## Citrobacter rodentium alaS Alanine--tRNA ligase [D2TLG1]

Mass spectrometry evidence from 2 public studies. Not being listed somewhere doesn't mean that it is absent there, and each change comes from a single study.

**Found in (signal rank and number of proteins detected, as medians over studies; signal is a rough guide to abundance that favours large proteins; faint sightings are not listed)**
colon epithelium (Mus musculus with Citrobacter rodentium)  rank 4300 of 6300 (1 study)

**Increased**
EpCAM+ colonic epithelial cells sorted from distal colon of C57BL/6 mice; wild-type C. rodentium-attached cells (6 dpi) vs uninfected: 29× (n=3)
EpCAM+ colonic epithelial cells sorted from distal colon of C57BL/6 mice; CRM12 C. rodentium-attached cells (6 dpi) vs uninfected: 10× (n=3)
EpCAM+ colonic epithelial cells sorted from distal colon of C57BL/6 mice; C. rodentium-attached vs non-attached cells, wild-type infection at 6 dpi: 15× (n=3)
EpCAM+ colonic epithelial cells sorted from distal colon of C57BL/6 mice; C. rodentium-attached vs non-attached cells, CRM12 infection at 6 dpi: 5.2× (n=3)